# Acyl-CoA 6-desaturase (FADS2) in Sus scrofa [F1RKS7]

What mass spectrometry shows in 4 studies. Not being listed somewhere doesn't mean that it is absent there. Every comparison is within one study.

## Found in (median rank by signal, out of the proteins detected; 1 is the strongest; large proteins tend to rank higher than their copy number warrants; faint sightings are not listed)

• granulosa cells; #1300 of 3100 (1 study)
• liver; #1800 of 5600 (1 study)
• anterior pituitary cells; #2200 of 6400 (1 study)
• pancreatic ductal organoids; #4700 of 8300 (1 study)